Title: uex (Unextended protein), Drosophila melanogaster

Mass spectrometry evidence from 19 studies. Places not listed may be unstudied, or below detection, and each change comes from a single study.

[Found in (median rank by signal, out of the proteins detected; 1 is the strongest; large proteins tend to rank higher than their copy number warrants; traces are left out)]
- midgut [rank 430 of 1900 (2 studies, 360 to 500)]
- prepupa [rank 1100 of 6900 (1 study)]
- head [rank 1200 of 4600 (4 studies, 450 to 1300)]
- flight muscle [rank 960 of 2200 (1 study)]
- S2R+ cells [rank 1400 of 4200 (1 study)]
- larva [rank 1600 of 5100 (2 studies, 1400 to 1800)]
- whole body [rank 1300 of 3100 (3 studies, 1300 to 1500)]
- female reproductive tract [rank 1000 of 1700 (1 study)]
- male accessory gland [rank 1000 of 1500 (1 study)]
- testis [rank 3100 of 5700 (1 study)]

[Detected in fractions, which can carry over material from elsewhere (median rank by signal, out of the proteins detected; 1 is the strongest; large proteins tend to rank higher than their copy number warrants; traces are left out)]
- S2 cells, lipid droplets [rank 860 of 4100 (1 study)]
- L2-4 cells, membranes [rank 970 of 3900 (1 study)]
- Kc167 cells, nucleus [rank 940 of 3600 (1 study)]

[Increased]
- POLγ exonuclease-deficient mtDNA mutator vs tamas wild-type control — fat body of third instar Drosophila melanogaster larvae — 2.7× (n=4)

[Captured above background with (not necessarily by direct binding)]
- cytosolic V5-TurboID vs lacZ without TurboID — NeutrAvidin pull-downs of biotinylated proteins from fat body of Drosophila melanogaster larvae 0 h after wing imaginal disc ablation — 3× (n=3)

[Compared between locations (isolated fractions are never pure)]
- jump muscle vs flight muscle — Drosophila melanogaster — 1.3× lower (n=2)